SKAP2 knockout versus parental ATRA-differentiated human NB4 neutrophil-like cells

SKAP2 is an adaptor protein with a pleckstrin-homology and an SH3 domain that works with Src-family kinases and links integrin signalling to actin polymerisation. It was knocked out in human NB4 promyelocytic leukemia cells by CRISPR-Cas9, and three independently derived knockout clones were compared with parental cells after all cells were matured into neutrophil-like cells with all-trans retinoic acid.

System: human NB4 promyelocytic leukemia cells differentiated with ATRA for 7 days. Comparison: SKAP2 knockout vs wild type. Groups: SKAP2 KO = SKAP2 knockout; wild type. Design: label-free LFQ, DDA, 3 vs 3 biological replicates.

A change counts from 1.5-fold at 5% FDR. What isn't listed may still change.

Of 3544 proteins tested, 7 were higher and 15 lower in “SKAP2 KO” than in “wild type”.

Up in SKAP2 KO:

| symbol | fold | replicates agreeing |
| --- | --- | --- |
| PRG2 | 11× | 2/2 |
| LONP1 | 2.7× | 3/3 |
| RANBP3 | 2.6× | 3/3 |
| VAT1 | 2.5× | 3/3 |
| THBD | 2.2× | 3/3 |
| ABHD14B | 1.9× | 3/3 |
| LGALS1 | 1.5× | 3/3 |

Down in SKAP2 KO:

| gene | fold | replicates agreeing |
| --- | --- | --- |
| CTSB | 6.5× | 3/3 |
| KCTD12 | 5.5× | 3/3 |
| UCHL1 | 3.4× | 3/3 |
| HCK | 2.9× | 3/3 |
| HMOX1 | 2.7× | 3/3 |
| HSPB1 | 2.7× | 3/3 |
| PRAM1 | 2.7× | 3/3 |
| GM2A | 2.6× | 3/3 |
| FABP5 | 2.5× | 3/3 |
| CDK2 | 2.4× | 3/3 |
| P4HA1 | 2.1× | 3/3 |
| ALDOC | 2× | 3/3 |
| FUCA1 | 2× | 3/3 |
| MIF | 1.7× | 3/3 |

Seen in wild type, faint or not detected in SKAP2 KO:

| gene | replicates detected |
| --- | --- |
| SKAP2 | 3/3 |

SKAP2 was not detected in the knockout cells, and the adaptor PRAM1, which is known to associate with SKAP2, and the Src-family kinase HCK are both lower, consistent with loss of a SKAP2-containing signalling complex. The largest increase is in bone marrow proteoglycan (PRG2), a granule protein whose change is not obviously linked to SKAP2. The knockouts are separate single-cell clones compared with the parental line, so some differences may reflect clonal variation rather than SKAP2 loss.